Title: Arabidopsis thaliana REP (Rab escort protein 1)

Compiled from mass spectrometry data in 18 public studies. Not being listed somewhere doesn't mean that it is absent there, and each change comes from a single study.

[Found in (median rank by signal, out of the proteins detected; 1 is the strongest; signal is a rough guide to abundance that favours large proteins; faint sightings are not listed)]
shoot [rank 2100 of 6100 (2 studies, 1800 to 2400)]
root [rank 2600 of 5700 (4 studies, 1400 to 2800)]
seed [rank 3400 of 7800 (1 study)]
cultured cells [rank 2700 of 5100 (2 studies, 1500 to 4000)]
mature pollen [rank 2400 of 3700 (1 study)]
leaf epidermis [rank 2400 of 3700 (1 study)]
leaf epidermis (Arabidopsis thaliana with Fusarium graminearum) [rank 2400 of 3600 (1 study)]
seedling [rank 3000 of 5000 (4 studies, 2400 to 3500)]
cell suspension culture [rank 3100 of 4800 (1 study)]
whole plant [rank 4800 of 8500 (2 studies, 2800 to 6900)]

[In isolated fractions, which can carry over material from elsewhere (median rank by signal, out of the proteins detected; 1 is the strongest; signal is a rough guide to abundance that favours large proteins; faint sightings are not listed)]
cell suspension culture, soluble fraction [rank 1800 of 6000 (1 study)]

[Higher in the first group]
12-day-old Arabidopsis thaliana seedlings | snap33-1 mutant vs wild type | 5.6× (n=3)
Arabidopsis thaliana Col-0 plants | carbon starvation vs control with carbon | 3× (n=4)
Arabidopsis thaliana plants | nitrogen starvation vs control with nitrogen, in atg5 knockout | 1.7× (n=4)

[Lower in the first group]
Arabidopsis thaliana plants | carbon starvation vs control with carbon, in atg5 knockout | 1.6× (n=4)